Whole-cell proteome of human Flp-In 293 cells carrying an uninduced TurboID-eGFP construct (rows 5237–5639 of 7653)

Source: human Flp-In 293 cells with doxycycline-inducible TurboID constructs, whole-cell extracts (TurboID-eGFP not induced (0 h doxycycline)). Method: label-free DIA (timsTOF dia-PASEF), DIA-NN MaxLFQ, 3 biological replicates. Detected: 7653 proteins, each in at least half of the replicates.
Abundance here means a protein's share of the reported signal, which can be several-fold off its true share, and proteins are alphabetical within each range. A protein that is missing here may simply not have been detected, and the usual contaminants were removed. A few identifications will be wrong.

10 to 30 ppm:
- AAK1 – AP2-associated protein kinase 1 [Q2M2I8]
- ABCC5 – ATP-binding cassette sub-family C member 5 [O15440]
- ABHD11 – sn-1-specific diacylglycerol lipase ABHD11 [Q8NFV4]
- ABHD17C – Alpha/beta hydrolase domain-containing protein 17C [Q6PCB6]
- ABL2 – Tyrosine-protein kinase ABL2 [P42684]
- ACP6 – Lysophosphatidic acid phosphatase type 6 [Q9NPH0]
- ACSF3 – Malonate--CoA ligase ACSF3, mitochondrial [Q4G176]
- ACTBL2 – Beta-actin-like protein 2 [Q562R1]
- ACTR5 – Actin-related protein 5 [Q9H9F9]
- ADAMTS1 – A disintegrin and metalloproteinase with thrombospondin motifs 1 [Q9UHI8]
- AFTPH – Aftiphilin [Q6ULP2]
- AGPAT5 – 1-acyl-sn-glycerol-3-phosphate acyltransferase epsilon [Q9NUQ2]
- AIRIM – AFG2-interacting ribosome maturation factor [Q9NX04]
- AKAP11 – A-kinase anchor protein 11 [Q9UKA4]
- AKAP13 – A-kinase anchor protein 13 [Q12802]
- ALAD – Delta-aminolevulinic acid dehydratase [P13716]
- ALKBH2 – DNA oxidative demethylase ALKBH2 [Q6NS38]
- ALKBH3 – Alpha-ketoglutarate-dependent dioxygenase alkB homolog 3 [Q96Q83]
- AMBRA1 – Activating molecule in BECN1-regulated autophagy protein 1 [Q9C0C7]
- ANKRD16 – Ankyrin repeat domain-containing protein 16 [Q6P6B7]
- ANTXR1 – Anthrax toxin receptor 1 [Q9H6X2]
- AP3M2 – AP-3 complex subunit mu-2 [P53677]
- AP4B1 – AP-4 complex subunit beta-1 [Q9Y6B7]
- AP4E1 – AP-4 complex subunit epsilon-1 [Q9UPM8]
- APTX – Aprataxin [Q7Z2E3]
- ARB2A – Cotranscriptional regulator ARB2A [Q8WUF8]
- ARFRP1 – ADP-ribosylation factor-related protein 1 [Q13795]
- ARHGEF10 – Rho guanine nucleotide exchange factor 10 [O15013]
- ARL15 – ADP-ribosylation factor-like protein 15 [Q9NXU5]
- ARL5B – ADP-ribosylation factor-like protein 5B [Q96KC2]
- ARLN – Sarcoplasmic/endoplasmic reticulum calcium ATPase regulator ARLN [Q8WVX3]
- ARSA – Arylsulfatase A [P15289]
- ASF1B – Histone chaperone ASF1B [Q9NVP2]
- ATF7 – Cyclic AMP-dependent transcription factor ATF-7 [P17544]
- ATG13 – Autophagy-related protein 13 [O75143]
- ATP13A1 – Endoplasmic reticulum transmembrane helix translocase [Q9HD20]
- ATP13A3 – Polyamine-transporting ATPase 13A3 [Q9H7F0]
- ATP5MJ – ATP synthase F(0) complex subunit j, mitochondrial [P56378]
- ATP5MK – ATP synthase F(0) complex subunit k, mitochondrial [Q96IX5]
- ATP7B – Copper-transporting ATPase 2 [P35670]
- ATRN – Attractin [O75882]
- AVL9 – Late secretory pathway protein AVL9 homolog [Q8NBF6]
- B3GALT6 – Beta-1,3-galactosyltransferase 6 [Q96L58]
- B3GAT3 – Galactosylgalactosylxylosylprotein 3-beta-glucuronosyltransferase 3 [O94766]
- B4GALT1 – Beta-1,4-galactosyltransferase 1 [P15291]
- BAK1 – Bcl-2 homologous antagonist/killer [Q16611]
- BBS1 – BBSome complex member BBS1 [Q8NFJ9]
- BCL11A – BCL11 transcription factor A [Q9H165]
- BCL2L11 – Bcl-2-like protein 11 [O43521]
- BCL2L13 – Bcl-2-like protein 13 [Q9BXK5]
- BLOC1S3 – Biogenesis of lysosome-related organelles complex 1 subunit 3 [Q6QNY0]
- BLTP3A – Bridge-like lipid transfer protein family member 3A [Q6BDS2]
- BLTP3B – Bridge-like lipid transfer protein family member 3B [A0JNW5]
- BMP2K – BMP-2-inducible protein kinase [Q9NSY1]
- BRAF – Serine/threonine-protein kinase B-raf [P15056]
- BRMS1L – Breast cancer metastasis-suppressor 1-like protein [Q5PSV4]
- BTBD2 – BTB/POZ domain-containing protein 2 [Q9BX70]
- BTD – Biotinidase [P43251]
- BUD13 – BUD13 homolog [Q9BRD0]
- C5orf24 – UPF0461 protein C5orf24 [Q7Z6I8]
- CABIN1 – Calcineurin-binding protein cabin-1 [Q9Y6J0]
- CABLES1 – CDK5 and ABL1 enzyme substrate 1 [Q8TDN4]
- CASKIN2 – Caskin-2 [Q8WXE0]
- CCDC106 – Coiled-coil domain-containing protein 106 [Q9BWC9]
- CCDC14 – Coiled-coil domain-containing protein 14 [Q49A88]
- CCDC28A – Coiled-coil domain-containing protein 28A [Q8IWP9]
- CCDC71L – Coiled-coil domain-containing protein 71L [Q8N9Z2]
- CCN1 – CCN family member 1 [O00622]
- CCNDBP1 – Cyclin-D1-binding protein 1 [O95273]
- CCNY – Cyclin-Y [Q8ND76]
- CDC37L1 – Hsp90 co-chaperone Cdc37-like 1 [Q7L3B6]
- CDCA5 – Sororin [Q96FF9]
- CDCA7 – Cell division cycle-associated protein 7 [Q9BWT1]
- CDR2 – Cerebellar degeneration-related protein 2 [Q01850]
- CENPQ – Centromere protein Q [Q7L2Z9]
- CENPU – Centromere protein U [Q71F23]
- CENPX – Centromere protein X [A8MT69]
- CEP131 – Centrosomal protein of 131 kDa [Q9UPN4]
- CERS2 – Ceramide synthase 2 [Q96G23]
- CETN3 – Centrin-3 [O15182]
- CFAP97 – Cilia- and flagella-associated protein 97 [Q9P2B7]
- CIAO3 – Cytosolic iron-sulfur assembly component 3 [Q9H6Q4]
- CINP – Cyclin-dependent kinase 2-interacting protein [Q9BW66]
- CLCC1 – Chloride channel CLIC-like protein 1 [Q96S66]
- CLGN – Calmegin [O14967]
- CLK4 – Dual specificity protein kinase CLK4 [Q9HAZ1]
- CLSPN – Claspin [Q9HAW4]
- CLTCL1 – Clathrin heavy chain 2 [P53675]
- CLU – Clusterin [P10909]
- CLYBL – Citramalyl-CoA lyase, mitochondrial [Q8N0X4]
- CNNM3 – Metal transporter CNNM3 [Q8NE01]
- CNOT6L – CCR4-NOT transcription complex subunit 6-like [Q96LI5]
- COL4A2 – Collagen alpha-2(IV) chain [P08572]
- COMMD1 – COMM domain-containing protein 1 [Q8N668]
- COMMD10 – COMM domain-containing protein 10 [Q9Y6G5]
- COMMD5 – COMM domain-containing protein 5 [Q9GZQ3]
- COQ3 – Ubiquinone biosynthesis O-methyltransferase, mitochondrial [Q9NZJ6]
- CORO1A – Coronin-1A [P31146]
- CPTP – Ceramide-1-phosphate transfer protein [Q5TA50]
- CRTC2 – CREB-regulated transcription coactivator 2 [Q53ET0]
- CRYBG3 – Very large A-kinase anchor protein [Q68DQ2]
- CSPP1 – Centrosome and spindle pole-associated protein 1 [Q1MSJ5]
- DAB2 – Disabled homolog 2 [P98082]
- DAPK3 – Death-associated protein kinase 3 [O43293]
- DCAF6 – DDB1- and CUL4-associated factor 6 [Q58WW2]
- DECR2 – Peroxisomal 2,4-dienoyl-CoA reductase [(3E)-enoyl-CoA-producing] [Q9NUI1]
- DHRS7 – Dehydrogenase/reductase SDR family member 7 [Q9Y394]
- DHTKD1 – 2-oxoadipate dehydrogenase complex component E1 [Q96HY7]
- DIAPH2 – Protein diaphanous homolog 2 [O60879]
- DMXL2 – DmX-like protein 2 [Q8TDJ6]
- DNAJB4 – DnaJ homolog subfamily B member 4 [Q9UDY4]
- DNMBP – Dynamin-binding protein [Q6XZF7]
- DNMT3A – DNA (cytosine-5)-methyltransferase 3A [Q9Y6K1]
- DNMT3B – DNA (cytosine-5)-methyltransferase 3B [Q9UBC3]
- DOCK1 – Dedicator of cytokinesis protein 1 [Q14185]
- DPM3 – Dolichol-phosphate mannosyltransferase subunit 3 [Q9P2X0]
- DPY19L3 – Protein C-mannosyl-transferase DPY19L3 [Q6ZPD9]
- DYM – Dymeclin [Q7RTS9]
- E2F6 – Transcription factor E2F6 [O75461]
- EDIL3 – EGF-like repeat and discoidin I-like domain-containing protein 3 [O43854]
- EFCAB14 – EF-hand calcium-binding domain-containing protein 14 [O75071]
- EFNB1 – Ephrin-B1 [P98172]
- EIF2AK4 – eIF-2-alpha kinase GCN2 [Q9P2K8]
- ELF2 – ETS-related transcription factor Elf-2 [Q15723]
- ELOVL4 – Very long chain fatty acid elongase 4 [Q9GZR5]
- ENPP1 – Ectonucleotide pyrophosphatase/phosphodiesterase family member 1 [P22413]
- EP400P1 – Putative EP400-like protein [Q6ZTU2]
- EPHA4 – Ephrin type-A receptor 4 [P54764]
- EPHB4 – Ephrin type-B receptor 4 [P54760]
- EPHX2 – Bifunctional epoxide hydrolase 2 [P34913]
- ERLEC1 – Endoplasmic reticulum lectin 1 [Q96DZ1]
- EVI5 – Ecotropic viral integration site 5 protein homolog [O60447]
- EXTL3 – Exostosin-like 3 [O43909]
- EYA3 – Protein phosphatase EYA3 [Q99504]
- FAAP24 – Fanconi anemia core complex-associated protein 24 [Q9BTP7]
- FAM20B – Glycosaminoglycan xylosylkinase [O75063]
- FAM76A – Protein FAM76A [Q8TAV0]
- FBRSL1 – Fibrosin-1-like protein [Q9HCM7]
- FBXL12 – F-box/LRR-repeat protein 12 [Q9NXK8]
- FBXW8 – F-box/WD repeat-containing protein 8 [Q8N3Y1]
- FGFR2 – Fibroblast growth factor receptor 2 [P21802]
- FLVCR1 – Choline/ethanolamine transporter FLVCR1 [Q9Y5Y0]
- FNDC3A – Fibronectin type-III domain-containing protein 3A [Q9Y2H6]
- FOXO1 – Forkhead box protein O1 [Q12778]
- FREM2 – FRAS1-related extracellular matrix protein 2 [Q5SZK8]
- FUT11 – GDP-fucose protein O-fucosyltransferase 4 [Q495W5]
- GABPB1 – GA-binding protein subunit beta-1 [Q06547]
- GCHFR – GTP cyclohydrolase 1 feedback regulatory protein [P30047]
- GDPD1 – Lysophospholipase D GDPD1 [Q8N9F7]
- GGA3 – ADP-ribosylation factor-binding protein GGA3 [Q9NZ52]
- GLCCI1 – Glucocorticoid-induced transcript 1 protein [Q86VQ1]
- GPRASP2 – G-protein coupled receptor-associated sorting protein 2 [Q96D09]
- GTF2H3 – General transcription factor IIH subunit 3 [Q13889]
- HABP4 – Intracellular hyaluronan-binding protein 4 [Q5JVS0]
- HIGD1A – HIG1 domain family member 1A, mitochondrial [Q9Y241]
- HLA-E – HLA class I histocompatibility antigen, alpha chain E [P13747]
- HMBOX1 – Homeobox-containing protein 1 [Q6NT76]
- HOXB6 – Homeobox protein Hox-B6 [P17509]
- ICE2 – Little elongation complex subunit 2 [Q659A1]
- IER3IP1 – Immediate early response 3-interacting protein 1 [Q9Y5U9]
- IFT122 – Intraflagellar transport protein 122 homolog [Q9HBG6]
- IFT20 – Intraflagellar transport protein 20 homolog [Q8IY31]
- IFT52 – Intraflagellar transport protein 52 homolog [Q9Y366]
- IFT56 – Intraflagellar transport protein 56 [A0AVF1]
- IFT57 – Intraflagellar transport protein 57 homolog [Q9NWB7]
- IMPACT – Protein IMPACT [Q9P2X3]
- INO80E – INO80 complex subunit E [Q8NBZ0]
- INPP4A – Inositol polyphosphate-4-phosphatase type I A [Q96PE3]
- INSR – Insulin receptor [P06213]
- INTS8 – Integrator complex subunit 8 [Q75QN2]
- IQCB1 – IQ calmodulin-binding motif-containing protein 1 [Q15051]
- IQGAP3 – Ras GTPase-activating-like protein IQGAP3 [Q86VI3]
- IREB2 – Iron-responsive element-binding protein 2 [P48200]
- IRF3 – Interferon regulatory factor 3 [Q14653]
- ITGA6 – Integrin alpha-6 [P23229]
- ITPKC – Inositol-trisphosphate 3-kinase C [Q96DU7]
- ITSN2 – Intersectin-2 [Q9NZM3]
- JADE1 – Protein Jade-1 [Q6IE81]
- JADE3 – Protein Jade-3 [Q92613]
- JMJD1C – Probable JmjC domain-containing histone demethylation protein 2C [Q15652]
- KDM1B – Lysine-specific histone demethylase 2 [Q8NB78]
- KDM5A – Lysine-specific demethylase 5A [P29375]
- KDM8 – Bifunctional peptidase and arginyl-hydroxylase JMJD5 [Q8N371]
- KDSR – 3-ketodihydrosphingosine reductase [Q06136]
- KIF1C – Kinesin-like protein KIF1C [O43896]
- KIF3B – Kinesin-like protein KIF3B [O15066]
- KLHL20 – Kelch-like protein 20 [Q9Y2M5]
- KLHL22 – Kelch-like protein 22 [Q53GT1]
- L3MBTL2 – Lethal(3)malignant brain tumor-like protein 2 [Q969R5]
- LIN54 – Protein lin-54 homolog [Q6MZP7]
- LMAN2L – VIP36-like protein [Q9H0V9]
- LRIF1 – Ligand-dependent nuclear receptor-interacting factor 1 [Q5T3J3]
- LRP10 – Low-density lipoprotein receptor-related protein 10 [Q7Z4F1]
- MACROD1 – ADP-ribose glycohydrolase MACROD1 [Q9BQ69]
- MAD2L1BP – MAD2L1-binding protein [Q15013]
- MAN2A1 – Alpha-mannosidase 2 [Q16706]
- MAPKAP1 – Target of rapamycin complex 2 subunit MAPKAP1 [Q9BPZ7]
- MARK1 – Serine/threonine-protein kinase MARK1 [Q9P0L2]
- MARS2 – Methionine--tRNA ligase, mitochondrial [Q96GW9]
- MAST4 – Microtubule-associated serine/threonine-protein kinase 4 [O15021]
- MBTD1 – MBT domain-containing protein 1 [Q05BQ5]
- MBTPS1 – Membrane-bound transcription factor site-1 protease [Q14703]
- MCAM – Cell surface glycoprotein MUC18 [P43121]
- MCM9 – DNA helicase MCM9 [Q9NXL9]
- MCRIP2 – MAPK regulated corepressor interacting protein 2 [Q9BUT9]
- MEAK7 – MTOR-associated protein MEAK7 [Q6P9B6]
- MECP2 – Methyl-CpG-binding protein 2 [P51608]
- MED11 – Mediator of RNA polymerase II transcription subunit 11 [Q9P086]
- METTL14 – N(6)-adenosine-methyltransferase non-catalytic subunit METTL14 [Q9HCE5]
- METTL21A – Protein N-lysine methyltransferase METTL21A [Q8WXB1]
- MGAT1 – Alpha-1,3-mannosyl-glycoprotein 2-beta-N-acetylglucosaminyltransferase [P26572]
- Mgu – Uroporphyrinogen-III synthase [P10746]
- MICAL1 – [F-actin]-monooxygenase MICAL1 [Q8TDZ2]
- MID1IP1 – Mid1-interacting protein 1 [Q9NPA3]
- MIER1 – Mesoderm induction early response protein 1 [Q8N108]
- MLKL – Mixed lineage kinase domain-like protein [Q8NB16]
- MMGT1 – ER membrane protein complex subunit 5 [Q8N4V1]
- MRPL2 – Large ribosomal subunit protein uL2m [Q5T653]
- MSRA – Mitochondrial peptide methionine sulfoxide reductase [Q9UJ68]
- MT-ATP8 – ATP synthase F(0) complex subunit 8 [P03928]
- MTCH1 – Mitochondrial carrier homolog 1 [Q9NZJ7]
- MTCL2 – Microtubule cross-linking factor 2 [O94964]
- MTF2 – Metal-response element-binding transcription factor 2 [Q9Y483]
- MTMR12 – Myotubularin-related protein 12 [Q9C0I1]
- MTRES1 – Mitochondrial transcription rescue factor 1 [Q9P0P8]
- MTUS1 – Microtubule-associated tumor suppressor 1 [Q9ULD2]
- NAAA – N-acylethanolamine-hydrolyzing acid amidase [Q02083]
- NADK – NAD kinase [O95544]
- NAGLU – Alpha-N-acetylglucosaminidase [P54802]
- NAV1 – Neuron navigator 1 [Q8NEY1]
- NCS1 – Neuronal calcium sensor 1 [P62166]
- NDUFAF5 – Arginine-hydroxylase NDUFAF5, mitochondrial [Q5TEU4]
- NDUFB7 – NADH dehydrogenase [ubiquinone] 1 beta subcomplex subunit 7 [P17568]
- NDUFB8 – NADH dehydrogenase [ubiquinone] 1 beta subcomplex subunit 8, mitochondrial [O95169]
- NEIL2 – Endonuclease 8-like 2 [Q969S2]
- NHSL1 – NHS-like protein 1 [Q5SYE7]
- NIN – Ninein [Q8N4C6]
- NOA1 – Nitric oxide-associated protein 1 [Q8NC60]
- NPDC1 – Neural proliferation differentiation and control protein 1 [Q9NQX5]
- NPTX1 – Neuronal pentraxin-1 [Q15818]
- NR2C2 – Nuclear receptor subfamily 2 group C member 2 [P49116]
- NTN1 – Netrin-1 [O95631]
- NUDT11 – Diphosphoinositol polyphosphate phosphohydrolase 3-beta [Q96G61]
- OPTN – Optineurin [Q96CV9]
- PAIP2 – Polyadenylate-binding protein-interacting protein 2 [Q9BPZ3]
- PAN3 – PAN2-PAN3 deadenylation complex subunit PAN3 [Q58A45]
- PATZ1 – POZ-, AT hook-, and zinc finger-containing protein 1 [Q9HBE1]
- PBX2 – Pre-B-cell leukemia transcription factor 2 [P40425]
- PCCB – Propionyl-CoA carboxylase beta chain, mitochondrial [P05166]
- PCGF3 – Polycomb group RING finger protein 3 [Q3KNV8]
- PCGF6 – Polycomb group RING finger protein 6 [Q9BYE7]
- PCIF1 – mRNA (2'-O-methyladenosine-N(6)-)-methyltransferase [Q9H4Z3]
- PDSS2 – All trans-polyprenyl-diphosphate synthase PDSS2 [Q86YH6]
- PELI2 – E3 ubiquitin-protein ligase pellino homolog 2 [Q9HAT8]
- PEX11B – Peroxisomal membrane protein 11B [O96011]
- PGAP4 – GPI-N-acetylgalactosamine transferase PGAP4 [Q9BRR3]
- PGBD5 – PiggyBac transposable element-derived protein 5 [Q8N414]
- PHACTR4 – Phosphatase and actin regulator 4 [Q8IZ21]
- PHAF1 – Phagosome assembly factor 1 [Q9BSU1]
- PHLDA3 – Pleckstrin homology-like domain family A member 3 [Q9Y5J5]
- PI4K2B – Phosphatidylinositol 4-kinase type 2-beta [Q8TCG2]
- PIAS1 – E3 SUMO-protein ligase PIAS1 [O75925]
- PIK3R2 – Phosphatidylinositol 3-kinase regulatory subunit beta [O00459]
- PINX1 – PIN2/TERF1-interacting telomerase inhibitor 1 [Q96BK5]
- PIP4P1 – Type 1 phosphatidylinositol 4,5-bisphosphate 4-phosphatase [Q86T03]
- PLCL2 – Inactive phospholipase C-like protein 2 [Q9UPR0]
- PLEKHA7 – Pleckstrin homology domain-containing family A member 7 [Q6IQ23]
- POC5 – Centrosomal protein POC5 [Q8NA72]
- POLR2M – DNA-directed RNA polymerase II subunit GRINL1A [P0CAP2]
- PPP3CC – Serine/threonine-protein phosphatase 2B catalytic subunit gamma isoform [P48454]
- PPP4R3B – Serine/threonine-protein phosphatase 4 regulatory subunit 3B [Q5MIZ7]
- PPP6R2 – Serine/threonine-protein phosphatase 6 regulatory subunit 2 [O75170]
- PRELID3B – PRELI domain containing protein 3B [Q9Y3B1]
- PRKCH – Protein kinase C eta type [P24723]
- PRKD1 – Serine/threonine-protein kinase D1 [Q15139]
- PROSER1 – Proline and serine-rich protein 1 [Q86XN7]
- PROSER3 – Proline and serine-rich protein 3 [Q2NL68]
- PRPF18 – Pre-mRNA-splicing factor 18 [Q99633]
- PRR12 – Proline-rich protein 12 [Q9ULL5]
- QPRT – Nicotinate-nucleotide pyrophosphorylase [carboxylating] [Q15274]
- RAB11FIP5 – Rab11 family-interacting protein 5 [Q9BXF6]
- RAB31 – Ras-related protein Rab-31 [Q13636]
- RAB4B – Ras-related protein Rab-4B [P61018]
- RAD9A – Cell cycle checkpoint control protein RAD9A [Q99638]
- RAPGEF6 – Rap guanine nucleotide exchange factor 6 [Q8TEU7]
- RASAL2 – Ras GTPase-activating protein nGAP [Q9UJF2]
- RBM23 – Probable RNA-binding protein 23 [Q86U06]
- RDH14 – Retinol dehydrogenase 14 [Q9HBH5]
- REPIN1 – DNA-binding protein REPIN1 [Q9BWE0]
- RHOG – Rho-related GTP-binding protein RhoG [P84095]
- RICTOR – Rapamycin-insensitive companion of mTOR [Q6R327]
- RIOK3 – Serine/threonine-protein kinase RIO3 [O14730]
- RMC1 – Regulator of MON1-CCZ1 complex [Q96DM3]
- RNASET2 – Ribonuclease T2 [O00584]
- RNF13 – E3 ubiquitin-protein ligase RNF13 [O43567]
- ROBO1 – Roundabout homolog 1 [Q9Y6N7]
- RPF1 – Ribosome production factor 1 [Q9H9Y2]
- RPS6KB2 – Ribosomal protein S6 kinase beta-2 [Q9UBS0]
- RRAS2 – Ras-related protein R-Ras2 [P62070]
- RTN4IP1 – NAD(P)H oxidoreductase RTN4IP1, mitochondrial [Q8WWV3]
- SAMD11 – Sterile alpha motif domain-containing protein 11 [Q96NU1]
- SEC61A1 – Protein transport protein Sec61 subunit alpha isoform 1 [P61619]
- SEC62 – Translocation protein SEC62 [Q99442]
- SECISBP2L – Selenocysteine insertion sequence-binding protein 2-like [Q93073]
- SEL1L – Protein sel-1 homolog 1 [Q9UBV2]
- SELENOH – Selenoprotein H [Q8IZQ5]
- SELENOK – Selenoprotein K [Q9Y6D0]
- SETX – Probable helicase senataxin [Q7Z333]
- SHC1 – SHC-transforming protein 1 [P29353]
- SIPA1L2 – Signal-induced proliferation-associated 1-like protein 2 [Q9P2F8]
- SIX1 – Homeobox protein SIX1 [Q15475]
- SLC25A17 – Peroxisomal membrane protein PMP34 [O43808]
- SLC29A1 – Equilibrative nucleoside transporter 1 [Q99808]
- SLC30A1 – Proton-coupled zinc antiporter SLC30A1 [Q9Y6M5]
- SLC30A5 – Proton-coupled zinc antiporter SLC30A5 [Q8TAD4]
- SMARCAL1 – SWI/SNF-related matrix-associated actin-dependent regulator of chromatin subfamily A-like protein 1 [Q9NZC9]
- SMIM12 – Small integral membrane protein 12 [Q96EX1]
- SMIM20 – Small integral membrane protein 20 [Q8N5G0]
- SMYD3 – Histone-lysine N-methyltransferase SMYD3 [Q9H7B4]
- SNRNP48 – U11/U12 small nuclear ribonucleoprotein 48 kDa protein [Q6IEG0]
- SNX11 – Sorting nexin-11 [Q9Y5W9]
- SNX24 – Sorting nexin-24 [Q9Y343]
- SNX29 – Sorting nexin-29 [Q8TEQ0]
- SOD2 – Superoxide dismutase [Mn], mitochondrial [P04179]
- SPAG1 – Sperm-associated antigen 1 [Q07617]
- SPECC1L – Cytospin-A [Q69YQ0]
- SRC – Proto-oncogene tyrosine-protein kinase Src [P12931]
- SRR – Serine racemase [Q9GZT4]
- STAT5B – Signal transducer and activator of transcription 5B [P51692]
- STK11 – Serine/threonine-protein kinase STK11 [Q15831]
- STK38L – Serine/threonine-protein kinase 38-like [Q9Y2H1]
- STOML1 – Stomatin-like protein 1 [Q9UBI4]
- SUPT3H – Transcription initiation protein SPT3 homolog [O75486]
- SYNJ1 – Synaptojanin-1 [O43426]
- SZT2 – KICSTOR complex protein SZT2 [Q5T011]
- TADA2B – Transcriptional adapter 2-beta [Q86TJ2]
- TAF9 – Transcription initiation factor TFIID subunit 9 [Q16594]
- TANC1 – Protein TANC1 [Q9C0D5]
- TAOK2 – Serine/threonine-protein kinase TAO2 [Q9UL54]
- TBC1D17 – TBC1 domain family member 17 [Q9HA65]
- TBP – TATA-box-binding protein [P20226]
- TCEAL1 – Transcription elongation factor A protein-like 1 [Q15170]
- TCEAL3 – Transcription elongation factor A protein-like 3 [Q969E4]
- TCF7L2 – Transcription factor 7-like 2 [Q9NQB0]
- TDRD7 – Tudor domain-containing protein 7 [Q8NHU6]
- TEAD1 – Transcriptional enhancer factor TEF-1 [P28347]
- TENT2 – Poly(A) RNA polymerase GLD2 [Q6PIY7]
- TEX30 – Testis-expressed protein 30 [Q5JUR7]
- THNSL1 – Threonine synthase-like 1 [Q8IYQ7]
- THUMPD2 – U6 snRNA (guanine-N(2))-methyltransferase THUMPD2 [Q9BTF0]
- TJAP1 – Tight junction-associated protein 1 [Q5JTD0]
- TLN2 – Talin-2 [Q9Y4G6]
- TM9SF1 – Transmembrane 9 superfamily member 1 [O15321]
- TMEM87A – Transmembrane protein 87A [Q8NBN3]
- TNRC18 – Trinucleotide repeat-containing gene 18 protein [O15417]
- TOP3A – DNA topoisomerase 3-alpha [Q13472]
- TRAPPC10 – Trafficking protein particle complex subunit 10 [P48553]
- TRIM2 – Tripartite motif-containing protein 2 [Q9C040]
- TRIM21 – E3 ubiquitin-protein ligase TRIM21 [P19474]
- TRIM41 – E3 ubiquitin-protein ligase TRIM41 [Q8WV44]
- TRIM56 – E3 ubiquitin-protein ligase TRIM56 [Q9BRZ2]
- TRIOBP – TRIO and F-actin-binding protein [Q9H2D6]
- TRIT1 – tRNA dimethylallyltransferase [Q9H3H1]
- TRMT13 – tRNA:m(4)X modification enzyme TRM13 homolog [Q9NUP7]
- TRNAU1AP – tRNA selenocysteine 1-associated protein 1 [Q9NX07]
- TRPT1 – tRNA 2'-phosphotransferase 1 [Q86TN4]
- TSEN2 – tRNA-splicing endonuclease subunit Sen2 [Q8NCE0]
- TTLL4 – Tubulin monoglutamylase TTLL4 [Q14679]
- TUBE1 – Tubulin epsilon chain [Q9UJT0]
- TUBGCP6 – Gamma-tubulin complex component 6 [Q96RT7]
- TUT7 – Terminal uridylyltransferase 7 [Q5VYS8]
- UBN2 – Ubinuclein-2 [Q6ZU65]
- UEVLD – Ubiquitin-conjugating enzyme E2 variant 3 [Q8IX04]
- UHRF2 – E3 ubiquitin-protein ligase UHRF2 [Q96PU4]
- ULK3 – Serine/threonine-protein kinase ULK3 [Q6PHR2]
- UNK – RING finger protein unkempt homolog [Q9C0B0]
- UPRT – Uracil phosphoribosyltransferase homolog [Q96BW1]
- USP3 – Ubiquitin carboxyl-terminal hydrolase 3 [Q9Y6I4]
- USP32 – Ubiquitin carboxyl-terminal hydrolase 32 [Q8NFA0]
- USP42 – Ubiquitin carboxyl-terminal hydrolase 42 [Q9H9J4]
- VARS2 – Valine--tRNA ligase, mitochondrial [Q5ST30]
- VIPAS39 – Spermatogenesis-defective protein 39 homolog [Q9H9C1]
- VPS37A – Vacuolar protein sorting-associated protein 37A [Q8NEZ2]
- VWA8 – von Willebrand factor A domain-containing protein 8 [A3KMH1]
- WDR20 – WD repeat-containing protein 20 [Q8TBZ3]
- WDR24 – GATOR2 complex protein WDR24 [Q96S15]
- WDR37 – WD repeat-containing protein 37 [Q9Y2I8]
- WDR81 – WD repeat-containing protein 81 [Q562E7]
- WEE1 – Wee1-like protein kinase [P30291]
- YIPF2 – Protein YIPF2 [Q9BWQ6]
- YOD1 – Ubiquitin thioesterase OTU1 [Q5VVQ6]
- ZC4H2 – Zinc finger C4H2 domain-containing protein [Q9NQZ6]
- ZCCHC9 – Zinc finger CCHC domain-containing protein 9 [Q8N567]
- ZHX2 – Zinc fingers and homeoboxes protein 2 [Q9Y6X8]
- ZMYND11 – Zinc finger MYND domain-containing protein 11 [Q15326]
- ZNF131 – Zinc finger protein 131 [P52739]
- ZNF217 – Zinc finger protein 217 [O75362]
- ZNF451 – E3 SUMO-protein ligase ZNF451 [Q9Y4E5]
- ZNF536 – Zinc finger protein 536 [O15090]
- ZNF609 – Zinc finger protein 609 [O15014]
- ZNF8 – Zinc finger protein 8 [P17098]
- ZRANB3 – DNA annealing helicase and endonuclease ZRANB3 [Q5FWF4]
- ZSCAN25 – Zinc finger and SCAN domain-containing protein 25 [Q6NSZ9]